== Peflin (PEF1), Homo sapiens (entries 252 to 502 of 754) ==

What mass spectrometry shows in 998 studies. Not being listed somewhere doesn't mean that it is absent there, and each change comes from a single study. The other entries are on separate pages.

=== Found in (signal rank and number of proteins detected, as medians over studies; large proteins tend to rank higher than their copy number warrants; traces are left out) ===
• HCA2 fibroblasts [#1300 of 2000 (1 study)]
• OVSAHO cells [#2000 of 5000 (1 study)]
• adipose tissue mast cells [#1600 of 3000 (1 study)]
• cultured adipocytes [#2200 of 6000 (1 study)]
• metastatic tumor [#1300 of 2100 (1 study)]
• MCF-7 cells [#2200 of 5900 (23 studies, middle half 1700 to 2900)]
• OMM2.5 cells [#1700 of 3400 (1 study)]
• NCH82 cells [#1500 of 2600 (1 study)]
• liver [#2000 of 4900 (13 studies, middle half 1800 to 2600)]
• SK-N-BE(2) cells [#2300 of 6600 (2 studies, 940 to 3700)]
• subcutaneous adipose tissue [#1800 of 3900 (3 studies, 1400 to 2700)]
• lung endothelial cells [#2700 of 8500 (1 study)]
• U-87 MG cells [#2100 of 5200 (4 studies, 980 to 3000)]
• glomeruli [#1800 of 4000 (2 studies, 1100 to 2600)]
• epithelium overlying fibroblastic foci [#1500 of 2500 (1 study)]
• neurons [#2200 of 5800 (1 study)]
• HepaRG cells [#1400 of 2200 (2 studies)]
• neural progenitor cells [#2500 of 7300 (3 studies, 2300 to 2800)]
• NLF cells [#1800 of 3600 (1 study)]
• SD-1 cells [#2200 of 5700 (1 study)]
• kidney [#1800 of 3900 (5 studies, 1400 to 2200)]
• intestinal organoid monolayers (Homo sapiens with microbial community) [#2300 of 6300 (1 study)]
• esophageal epithelium [#1500 of 2500 (1 study)]
• LUHMES cells [#2000 of 4700 (2 studies, 1600 to 2400)]
• cartilage chondrocytes [#1600 of 3100 (1 study)]
• BLM cells [#2600 of 7700 (1 study)]
• Huh7 cells [#2500 of 7300 (10 studies, middle half 2100 to 3600)]
• H441 cells [#2600 of 7700 (2 studies, 2100 to 3200)]
• LP-1 cells [#2700 of 8100 (1 study)]
• SH-SY5Y cells [#2600 of 7500 (12 studies, middle half 1800 to 3000)]
• nasal mucosa [#1900 of 4000 (1 study)]
• LN-229 cells [#1600 of 2900 (1 study)]
• gingival fibroblasts (Homo sapiens with Human alphaherpesvirus 1) [#2100 of 5200 (1 study)]
• BJ-5ta cells [#2400 of 6400 (1 study)]
• double-positive cells [#2300 of 5800 (1 study)]
• keratinocytes [#1900 of 4100 (4 studies, 1500 to 2700)]
• medulla oblongata [#1600 of 2900 (1 study)]
• iPSC-derived cardiomyocyte differentiation culture [#2000 of 4400 (1 study)]
• mature monocyte-derived dendritic cells (Homo sapiens with human herpesvirus 1) [#1800 of 3800 (1 study)]
• 22Rv1 cells [#2200 of 5600 (4 studies, 2100 to 2300)]
• pancreatic stroma [#1300 of 2000 (1 study)]
• cerebellum [#1800 of 3500 (4 studies, 1100 to 2200)]
• testis [#2300 of 5700 (1 study)]
• HEL92.1.7 cells [#2300 of 5800 (1 study)]
• A549 cells (Homo sapiens with Severe acute respiratory syndrome coronavirus 2) [#2000 of 4500 (3 studies, 1500 to 3500)]
• fibroblasts [#2300 of 6000 (4 studies, 1300 to 3900)]
• right atrial appendage [#1900 of 3900 (1 study)]
• bronchoalveolar lavage fluid [#2100 of 4600 (1 study)]
• olfactory bulb [#1600 of 2700 (1 study)]
• PL-21 cells [#2300 of 5700 (1 study)]
• colon mucosa [#1900 of 3700 (4 studies, 1300 to 2200)]
• T47D cells [#1800 of 3600 (7 studies, 1600 to 3000)]
• NT2-D1 cells [#2100 of 4800 (1 study)]
• hepatocytes [#2000 of 4100 (7 studies, 1800 to 3400)]
• CD34+ bone marrow cells [#2000 of 4100 (1 study)]
• skull bone marrow [#2000 of 4300 (1 study)]
• OPM-2 cells [#2800 of 8100 (1 study)]
• naive T cells [#2300 of 5400 (1 study)]
• hippocampal graft (Homo sapiens with Mus musculus) [#2700 of 7600 (1 study)]
• glioblastoma primary cells [#1700 of 3200 (1 study)]
• pluripotent stem cells [#2300 of 5600 (1 study)]
• HepG2 cells [#2600 of 7000 (16 studies, middle half 1900 to 3500)]
• VCaP cells [#2400 of 6300 (2 studies, 1800 to 3100)]
• MO3.13 cells [#1700 of 3100 (1 study)]
• RERF-LC-KJ cells [#1800 of 3300 (1 study)]
• paraganglioma [#1800 of 3500 (1 study)]
• A549-ACE2 cells [#2300 of 5400 (2 studies, 2000 to 2600)]
• pancreatic stellate cells [#2000 of 4200 (1 study)]
• CD8+ T cell clones [#1700 of 2800 (1 study)]
• cultured cancer cells [#2800 of 8300 (1 study)]
• A549 cells (Homo sapiens with Influenza B virus) [#2300 of 5300 (1 study)]
• NCI-H2030 cells [#2300 of 5600 (2 studies, 1900 to 2700)]
• adipose-derived stem cells [#1700 of 3100 (1 study)]
• 786-O cells [#1500 of 2200 (1 study)]
• HEL cells [#2300 of 5500 (1 study)]
• PNT1A cells [#2300 of 5300 (1 study)]
• monocyte-derived macrophages [#2400 of 5700 (7 studies, 1300 to 3100)]
• iPSC-derived myoblasts [#2400 of 5700 (1 study)]
• HAP1 cells [#2600 of 7000 (10 studies, middle half 2300 to 3400)]
• HT-1080 cells [#2200 of 5000 (5 studies, 1900 to 3800)]
• craniopharyngioma [#1900 of 3600 (1 study)]
• JeKo-1 cells [#2300 of 5500 (1 study)]
• SCaBER cells [#2300 of 5400 (1 study)]
• OV81.2 cells [#2700 of 7200 (1 study)]
• peripheral blood leukemia cells [#2400 of 5600 (3 studies, 1500 to 2400)]
• BT-474 cells [#2500 of 6100 (3 studies, 1500 to 3100)]
• SupT1 cells [#1500 of 2300 (1 study)]
• hepatic stellate cells [#2500 of 6400 (1 study)]
• olfactory mucosa [#1800 of 3300 (1 study)]
• induced hepatocytes [#2400 of 5900 (1 study)]
• visceral adipose tissue [#1500 of 2300 (1 study)]
• myospheres [#1600 of 2500 (1 study)]
• cholangiocytes [#2700 of 7500 (1 study)]
• RS4;11 cells [#2400 of 5800 (1 study)]
• DLD-1 cells [#2400 of 5600 (6 studies, 1400 to 3200)]
• podocytes [#1600 of 2400 (1 study)]
• myotubes [#2200 of 4800 (1 study)]
• Mast97 cells [#3000 of 8700 (1 study)]
• RPMI-8226 cells [#2500 of 6200 (2 studies, 2000 to 3000)]
• kidney cortex [#2500 of 6200 (1 study)]
• A375R cells [#2400 of 5600 (1 study)]
• MM.1S cells [#2600 of 6400 (6 studies, 1200 to 3900)]
• NCI-H1975 cells [#2900 of 7900 (1 study)]
• lung tumor [#2300 of 5100 (4 studies, 2000 to 4100)]
• A549 cells (Homo sapiens with Influenza A virus) [#2700 of 7100 (4 studies, 2100 to 3700)]
• iPSC-derived cardiac cells [#2700 of 6800 (1 study)]
• induced regulatory T cells [#1900 of 3500 (1 study)]
• 143B cells [#2200 of 4500 (1 study)]
• epithelial cells [#1700 of 2900 (1 study)]
• thymus [#1800 of 3100 (1 study)]
• Ewing sarcoma xenograft tumors (Homo sapiens with Mus musculus) [#2400 of 5600 (1 study)]
• CD4+ CAR-T cells [#2300 of 5100 (1 study)]
• brainstem organoids [#1800 of 3000 (1 study)]
• A549-ACE2 cells (Homo sapiens with Severe acute respiratory syndrome coronavirus 2) [#2400 of 5400 (2 studies, 2100 to 2700)]
• diffuse intrinsic pontine glioma cells [#1900 of 3300 (1 study)]
• SUM159PT cells [#2400 of 5600 (5 studies, 1100 to 4600)]
• WPMY-1 cells [#1800 of 3100 (1 study)]
• hTERT-BJ-5ta fibroblasts [#1600 of 2300 (1 study)]
• RPE1 cells [#2200 of 4600 (3 studies, 1800 to 3500)]
• cardiac microtissue [#1900 of 3300 (1 study)]
• LN-18 cells [#1600 of 2300 (1 study)]
• monocytes [#1900 of 3400 (2 studies, 1900 to 2000)]
• teratoma [#1900 of 3400 (1 study)]
• pelvis bone marrow [#2400 of 5500 (1 study)]
• induced pluripotent stem cells [#2900 of 7700 (13 studies, middle half 2300 to 3300)]
• glioblastoma stem cells [#1900 of 3400 (1 study)]
• A431/CCKBR cells [#2000 of 3500 (1 study)]
• naive pluripotent stem cells [#2200 of 4300 (1 study)]
• UM-UC-3 cells [#2400 of 5200 (1 study)]
• hTERT RPE-1 cells [#2900 of 7800 (2 studies, 1600 to 4200)]
• honeycomb cyst airway [#2000 of 3500 (1 study)]
• iPSC-derived neural cells [#3000 of 8300 (1 study)]
• iPSC-derived retinal pigment epithelium [#2900 of 7600 (1 study)]
• SK-MEL-147 cells [#3000 of 8000 (1 study)]
• KCNR cells [#3100 of 8700 (1 study)]
• MDA-MB-231 cells [#2500 of 5600 (23 studies, middle half 1900 to 3000)]
• Expi293F cells [#2000 of 3400 (1 study)]
• AC16 cells (Homo sapiens with Severe acute respiratory syndrome coronavirus 2) [#2200 of 4400 (1 study)]
• H4 cells [#2400 of 5100 (1 study)]
• A549 cells [#2800 of 6900 (21 studies, middle half 2000 to 3700)]
• ABC-1 cells [#1900 of 3300 (1 study)]
• U937 cells [#2500 of 5400 (6 studies, 1100 to 4000)]
• macrophages [#2000 of 3600 (2 studies, 1400 to 2600)]
• cervical squamous cell carcinoma cells [#2700 of 6300 (1 study)]
• kidney tubulointerstitium [#2800 of 6800 (1 study)]
• conventional CD4+ T cells [#1800 of 3000 (1 study)]
• A375 cells [#2600 of 6100 (11 studies, middle half 2400 to 2900)]
• SQ20B cells [#1900 of 3200 (1 study)]
• tonsil [#2400 of 5000 (1 study)]
• iris [#1800 of 2800 (1 study)]
• MOLM-13 cells [#3000 of 7600 (2 studies, 2900 to 3000)]
• SW620 cells [#2800 of 6800 (3 studies, 2700 to 3500)]
• K562 cells [#2600 of 6000 (18 studies, middle half 1900 to 3100)]
• T-REx-293 cells [#2900 of 7100 (2 studies, 2800 to 3000)]
• ACH-3P cells [#1700 of 2600 (1 study)]
• blood platelets [#2100 of 3700 (2 studies, 1600 to 2500)]
• U1 cells (Homo sapiens with Human immunodeficiency virus 1) [#2700 of 6400 (1 study)]
• GAMG cells [#2900 of 7000 (2 studies, 2300 to 3400)]
• cancer cell lines [#2900 of 6900 (2 studies, 1900 to 3800)]
• HaCaT cells [#2700 of 6200 (4 studies, 660 to 5000)]
• OE33 cells [#2300 of 4600 (2 studies)]
• internal thoracic artery endothelial cells [#1900 of 3000 (1 study)]
• SKM-1 cells [#2700 of 6000 (1 study)]
• colorectal tumor [#2500 of 5100 (4 studies, 1300 to 2500)]
• dermal microvascular endothelial cells [#2800 of 6700 (2 studies, 1700 to 4000)]
• ventricular zone [#1800 of 2600 (1 study)]
• heart left ventricle [#2600 of 5600 (2 studies, 1900 to 3300)]
• 293T cells (Homo sapiens with Severe acute respiratory syndrome coronavirus 2) [#3000 of 7600 (1 study)]
• COR-L24 cells [#3200 of 8500 (1 study)]
• AML cells [#2700 of 5800 (4 studies, 2200 to 3400)]
• Mono-Mac-6 cells [#2700 of 6000 (1 study)]
• Capan-2 cells [#2400 of 4900 (1 study)]
• RMG-1 cells [#1800 of 2500 (1 study)]
• U2OS cells [#2800 of 6400 (13 studies, middle half 2200 to 3100)]
• pancreatic cancer cells [#2900 of 7000 (2 studies, 2600 to 3200)]
• bronchial epithelial cells (Homo sapiens with Severe acute respiratory syndrome-related coronavirus) [#2600 of 5400 (1 study)]
• 293T cells [#3000 of 7600 (1 study)]
• regulatory T cells [#1900 of 3100 (1 study)]
• enteroids [#2800 of 6300 (1 study)]
• SKOV3-IP1 cells [#2800 of 6300 (1 study)]
• cortical organoids [#2400 of 4900 (4 studies, 1700 to 3700)]
• HFF-1 cells (Homo sapiens with Monkeypox virus) [#1900 of 3000 (1 study)]
• liver spheroids [#2700 of 5900 (1 study)]
• SW480 cells [#2900 of 6900 (7 studies, 1100 to 3500)]
• memory T cells [#2600 of 5500 (1 study)]
• skin-derived mast cells [#2300 of 4100 (1 study)]
• iPSC-derived microglia [#2800 of 6500 (3 studies, 1800 to 3500)]
• Ishikawa cells [#2200 of 3900 (1 study)]
• retinal pigment epithelium [#3000 of 7100 (1 study)]
• ChiPS4 cells [#2200 of 3900 (1 study)]
• MAST109 cells [#3300 of 8700 (1 study)]
• rectal cancer [#2200 of 4000 (1 study)]
• Huh7 cells (Homo sapiens with Severe acute respiratory syndrome coronavirus 2) [#2700 of 5900 (2 studies, 2100 to 3400)]
• HFF-1 cells [#2400 of 4700 (4 studies, 2000 to 2700)]
• hepatocyte spheroids [#2100 of 3400 (2 studies, 1700 to 2400)]
• HepAD38 cells [#2400 of 4400 (1 study)]
• Tig120 fibroblasts [#2100 of 3500 (1 study)]
• HPNE cells [#2500 of 4900 (1 study)]
• SCC13 cells [#2400 of 4400 (1 study)]
• CD3+ T cells [#2000 of 3100 (1 study)]
• KG-1a cells [#2800 of 6000 (1 study)]
• MelJuSo cells [#2500 of 5000 (2 studies, 2300 to 2800)]
• H4 neuroglioma cells [#2100 of 3500 (1 study)]
• BT-20 cells [#2800 of 6000 (2 studies, 830 to 4700)]
• Caco-2 cells (Homo sapiens with Severe acute respiratory syndrome coronavirus 2) [#2800 of 6100 (2 studies, 2500 to 3100)]
• MM6 cells [#2800 of 5900 (1 study)]
• bronchial epithelial cells [#2700 of 5500 (1 study)]
• hepatocyte-like cells [#2100 of 3300 (1 study)]
• A549-ACE2 cells (Homo sapiens with Severe acute respiratory syndrome-related coronavirus) [#2700 of 5700 (1 study)]
• CD8+ CAR-T cells [#2900 of 6400 (1 study)]
• CD4+ T cells [#3200 of 7700 (2 studies, 2300 to 4100)]
• dermal lymphatic endothelial cells [#2500 of 4600 (1 study)]
• brain microvascular endothelial cells [#2700 of 5300 (3 studies, 1700 to 3000)]
• A2780 cells [#3100 of 7300 (3 studies, 2800 to 3200)]
• THP-1 cells [#2900 of 6100 (5 studies, 2300 to 3800)]
• intestinal epithelial cell monolayers [#2700 of 5500 (1 study)]
• H9 embryonic stem cells [#2500 of 4600 (1 study)]
• SK-N-SH cells (Homo sapiens with Severe acute respiratory syndrome coronavirus 2) [#2500 of 4600 (1 study)]
• SCC61 cells [#2100 of 3300 (1 study)]
• MCF10A cells [#3000 of 6800 (6 studies, 2000 to 4000)]
• MDA-MB-468 cells [#2800 of 5600 (5 studies, 1700 to 3300)]
• induced neurons [#3100 of 7000 (4 studies, 1500 to 4300)]
• bronchial epithelial cells (Homo sapiens with Severe acute respiratory syndrome coronavirus 2) [#2700 of 5400 (1 study)]
• SK-N-SH cells [#2100 of 3300 (1 study)]
• MKL-1 cells (Homo sapiens with Merkel cell polyomavirus) [#2300 of 3900 (1 study)]
• prefrontal cortex [#3400 of 8500 (1 study)]
• HL-60 cells [#2800 of 5700 (3 studies, 2100 to 4000)]
• NCI-H23 cells [#2900 of 6100 (2 studies, 1900 to 3900)]
• GSC456 glioblastoma stem cells [#3100 of 7000 (1 study)]
• MOLT-4 cells [#2800 of 5600 (2 studies, 2300 to 3200)]
• primary hepatocytes [#2700 of 5400 (2 studies, 1700 to 3800)]
• A549 cells (Homo sapiens with Human adenovirus C serotype 5) [#2800 of 5600 (1 study)]
• SK-N-SH cells (Homo sapiens with West Nile virus) [#2100 of 3200 (1 study)]
• granulosa cells [#2500 of 4600 (3 studies, 2200 to 3800)]
• SK-N-SH cells (Homo sapiens with Japanese encephalitis virus) [#2100 of 3200 (1 study)]
• prostate tumor orthograft (Homo sapiens with Mus musculus) [#2000 of 3000 (1 study)]
• 1321N1 cells [#3900 of 11000 (1 study)]
• Caco-2 cells [#3100 of 6800 (3 studies, 2600 to 3300)]
• mature monocyte-derived dendritic cells [#2300 of 3800 (1 study)]
• AML blasts [#2900 of 5800 (2 studies, 2100 to 3600)]
• imBMEP-A cells [#2200 of 3500 (1 study)]
• ovarian carcinoma [#2500 of 4400 (1 study)]
• LS180 cells [#3900 of 11000 (1 study)]
• A-498 cells [#3300 of 7400 (1 study)]
• low-density neutrophils [#2200 of 3200 (1 study)]
• endothelial cells [#2500 of 4300 (1 study)]
• bone marrow plasma cells [#2700 of 4900 (2 studies, 1500 to 3900)]
• HPAF-II cells [#2700 of 4900 (1 study)]
• SET-2 cells [#2900 of 5900 (1 study)]
• KM12 cells [#2800 of 5500 (2 studies, 2800 to 2900)]
• RCC4 cells [#3100 of 6300 (1 study)]